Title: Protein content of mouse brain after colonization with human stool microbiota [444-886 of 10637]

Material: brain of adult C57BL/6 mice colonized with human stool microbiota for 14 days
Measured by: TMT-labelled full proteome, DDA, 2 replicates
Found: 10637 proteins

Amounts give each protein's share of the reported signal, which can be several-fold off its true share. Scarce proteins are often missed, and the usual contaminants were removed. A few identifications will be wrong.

gene	amount (%)
Septin3	0.036
Echs1	0.036
Cltb	0.036
Mthfd1	0.036
Lonp1	0.036
Taldo1	0.036
Usp9x	0.036
Gdi2	0.036
Bsg	0.036
Rab11a	0.036
Ddx39b	0.036
Ncan	0.036
Rufy3	0.035
Hyou1	0.035
Vwa8	0.035
Cotl1	0.035
Rps16	0.035
Slc4a10	0.035
Cdc37	0.035
Nme1	0.035
Ktn1	0.035
Prkce	0.035
Nnt	0.035
Napg	0.035
Hdlbp	0.035
Rph3a	0.035
H1-5	0.034
Acot7	0.034
Rps4x	0.034
Snd1	0.034
Dpysl4	0.034
Erc2	0.034
Negr1	0.034
Ppfia3	0.034
Arf3	0.034
Thrap3	0.034
Mif	0.034
Ndufs3	0.034
St13	0.034
Arhgdia	0.034
Pdxp	0.034
Gcn1	0.034
Clip2	0.034
Pura	0.034
Aco1	0.034
Dbn1	0.034
Hp1bp3	0.034
Gpd1l	0.034
Lgi1	0.033
Tcp1	0.033
Slc6a1	0.033
Mink1	0.033
Cit	0.033
Hnrnpc	0.033
Pcmt1	0.033
Bdh1	0.033
Prkar2a	0.033
Sh3glb2	0.033
L1cam	0.033
Copa	0.033
Kcnab2	0.033
Try5	0.033
Adh5	0.033
Ak1	0.033
Dpp6	0.033
Huwe1	0.033
Dpysl3	0.033
Pitpna	0.033
Pls3	0.033
Atp2b3	0.033
Map1lc3b	0.033
Rtn4	0.032
Eif4a1	0.032
Erc1	0.032
Rpl28	0.032
Psma1	0.032
Rida	0.032
Tns1	0.032
Ugp2	0.032
Eif4b	0.032
Ndufv1	0.032
Vat1l	0.032
Serpina1d	0.032
Sec31a	0.032
Usp14	0.032
Dpp10	0.032
Septin8	0.032
Vapb	0.032
Agl	0.032
Rims1	0.032
Capza2	0.032
Tppp3	0.031
Flnb	0.031
Ddb1	0.031
Pip4k2a	0.031
Septin4	0.031
Macroh2a1	0.031
Atad3a	0.031
Phgdh	0.031
Madd	0.031
Eif4g1	0.031
Myef2	0.031
Pals2	0.031
Kif5c	0.031
Atp6v0c	0.031
Scrn1	0.031
Htt	0.031
C3	0.031
Rpl7	0.031
Hmgb1	0.031
Khsrp	0.031
Shank3	0.03
Hnrnpm	0.03
Mpp2	0.03
Add2	0.03
Atp6v1d	0.03
Hnrnpul2	0.03
Sv2b	0.03
Psmd1	0.03
Hmgn2	0.03
Lap3	0.03
Mtcl3	0.03
Cdc42	0.03
Cap2	0.03
Coro1c	0.03
Gng7	0.03
Tpp2	0.03
Dync1li1	0.03
Ogdhl	0.03
Abr	0.03
Impa1	0.03
Icam5	0.03
Skt	0.03
Rpl4	0.03
Tpm3	0.03
Gabra1	0.03
Acadvl	0.029
Rpl8	0.029
Alcam	0.029
Mapre2	0.029
Psma4	0.029
Nudc	0.029
Slc25a13	0.029
Ank1	0.029
Letm1	0.029
Aak1	0.029
Rplp0	0.029
Pzp	0.029
Mag	0.029
Flot1	0.029
Dclk1	0.029
Cox7b	0.029
Ak3	0.029
Hdhd2	0.029
Efhd2	0.028
Akap5	0.028
Pip5k1c	0.028
Ndufv2	0.028
Top2b	0.028
Sptbn4	0.028
Rps2	0.028
Slc2a3	0.028
Trio	0.028
Nherf1	0.028
Gnb5	0.028
Actr3	0.028
Hsd17b4	0.028
Capzb	0.028
Anp32a	0.028
Snrnp200	0.028
Uso1	0.028
Ranbp2	0.028
Acaca	0.027
Aldh9a1	0.027
Unc13a	0.027
Ddt	0.027
Nf1	0.027
Asrgl1	0.027
Ctnna1	0.027
Ndufs2	0.027
Iqsec1	0.027
Kif1a	0.027
Auh	0.027
Ddah1	0.027
Atp8a1	0.027
Eif4h	0.027
Sgip1	0.027
Rps11	0.027
Psmc1	0.027
Ppid	0.027
Phf24	0.027
Lamc1	0.027
Eps15l1	0.027
Ssb	0.027
Yars1	0.026
Gpr158	0.026
Arpc4	0.026
Igsf8	0.026
Rps18	0.026
Rpn1	0.026
Iqsec2	0.026
Camkv	0.026
Pcca	0.026
Cul3	0.026
Lmnb2	0.026
Eprs1	0.026
Prep	0.026
Gria2	0.026
Ehd1	0.026
Klc1	0.026
Dhx9	0.026
Samm50	0.026
Septin9	0.026
Hspg2	0.026
Ivd	0.026
Kif2a	0.026
Por	0.026
Acsbg1	0.026
Ola1	0.026
Myh11	0.026
Slc12a2	0.025
Ptk2b	0.025
Nipsnap2	0.025
Myh14	0.025
Pdhx	0.025
Ppme1	0.025
Plcb4	0.025
Rpl7a	0.025
Git1	0.025
Shank1	0.025
Srgap3	0.025
Cdc42bpb	0.025
Plxna4	0.025
Arfgef2	0.025
Ube2n	0.025
Ptpn11	0.025
Pgrmc1	0.025
Rdx	0.025
Pfkl	0.025
Ndufa10	0.025
Mecp2	0.025
Adk	0.025
Bcap31	0.025
Prrc2c	0.025
Ap1b1	0.025
Psmc3	0.025
Cep170	0.025
Lta4h	0.025
Coro1b	0.025
Ywhaq	0.025
Golgb1	0.025
Ube2v1	0.025
Rpl13	0.025
Nars1	0.025
Shank2	0.025
Mthfd1l	0.025
Thop1	0.025
Qdpr	0.024
Ube2o	0.024
Atp6v1g2	0.024
Aldh4a1	0.024
Cpt2	0.024
Bcan	0.024
Nrxn1	0.024
Oat	0.024
Myo1d	0.024
Snph	0.024
Ipo5	0.024
Dars1	0.024
Tjp1	0.024
Prps1	0.024
Ddx1	0.024
Me1	0.024
Ezr	0.024
Rps19	0.024
Brsk1	0.024
Ly6h	0.024
Rpl10a	0.024
Agap2	0.024
Rps25	0.024
Ctnna2	0.024
Hnrnpd	0.024
Afdn	0.023
Pgd	0.023
Syncrip	0.023
Rab3a	0.023
Ndufab1	0.023
Rpl19	0.023
Cab39	0.023
Rab3gap2	0.023
Pde1b	0.023
Acsf2	0.023
Trap1	0.023
Gstm5	0.023
Hip1r	0.023
Rpl23a	0.023
Cndp2	0.023
Gars1	0.023
Rpl21	0.023
Psmd3	0.023
Gsta4	0.023
Acad9	0.023
Gng12	0.023
Serbp1	0.023
Spag9	0.023
Dync1i2	0.023
Txn	0.023
Ecpas	0.023
Cyrib	0.023
Fah	0.023
Dnaja2	0.023
Acadl	0.023
Rab6a	0.023
Safb	0.023
Gripap1	0.023
Fkbp4	0.023
Hibch	0.023
Ppp2r5e	0.022
Rab5c	0.022
Gsn	0.022
Psmc5	0.022
Csde1	0.022
Cep170b	0.022
Mtch2	0.022
Ppp1r9b	0.022
Bpnt1	0.022
Camk4	0.022
Ddx3x	0.022
Ndufa8	0.022
Dip2b	0.022
Rabep1	0.022
Nrcam	0.022
Sbf1	0.022
Gmps	0.022
Prdx3	0.022
Cadm4	0.022
Gnai2	0.022
Cntnap1	0.022
Sacm1l	0.022
Naa15	0.022
Xpo1	0.022
Psat1	0.022
Ndufa2	0.022
Adam22	0.022
Slc8a1	0.022
Ndufa5	0.022
Khdrbs1	0.022
Cse1l	0.021
Hnrnpl	0.021
Eef1b	0.021
Pacs1	0.021
Rhoa	0.021
Slc25a23	0.021
Rtcb	0.021
Map7d2	0.021
Cracdl	0.021
Chchd6	0.021
Chmp4b	0.021
Acat3	0.021
Prpf8	0.021
Mtpn	0.021
Cfl2	0.021
Hgs	0.021
Ndufa13	0.021
Smc1a	0.021
Numa1	0.021
Cryz	0.021
Syt2	0.021
Arcn1	0.021
Twf1	0.021
Scamp1	0.021
Aifm1	0.021
Ppib	0.021
Ilf3	0.021
Homer1	0.021
Eif4a2	0.021
Arpc5l	0.021
Macroh2a2	0.021
Adap1	0.021
Gad2	0.021
Ppp1r12a	0.021
Apoa1	0.02
Pcdh1	0.02
Arhgap1	0.02
Psmc2	0.02
Shmt2	0.02
Crocc	0.02
Aldh3a2	0.02
Actr2	0.02
Ndufa7	0.02
Lamb2	0.02
Ctnnd2	0.02
Slk	0.02
Phyhip	0.02
Cald1	0.02
Ogt	0.02
Pdxk	0.02
Eif3c	0.02
Lin7c	0.02
Grm3	0.02
Prxl2a	0.02
Mical3	0.02
Rab14	0.02
Serpinb1a	0.02
Etfdh	0.02
Dbnl	0.02
Iars1	0.02
Cacna2d1	0.02
Cldn11	0.02
Acsf3	0.02
Akap12	0.02
Mug1	0.02
G6pdx	0.02
Pdia4	0.02
Ndufa6	0.02
Purb	0.02
Acin1	0.02
Tst	0.02
Rpl17	0.02
Cops5	0.02
Rpl32	0.02
Gltp	0.02
Ahcyl2	0.02
Prkcsh	0.02
Ap1g1	0.02
Thy1	0.02
Dlg3	0.02
Chchd3	0.02
Vars1	0.02
Dnaja1	0.02
Flot2	0.02
Pa2g4	0.019
Prrt2	0.019
Sh3bgrl2	0.019
Hsd17b12	0.019
Pafah1b2	0.019
Trim28	0.019
Grhpr	0.019
Col6a3	0.019
Napa	0.019
Farp1	0.019
Oplah	0.019
Rpl12	0.019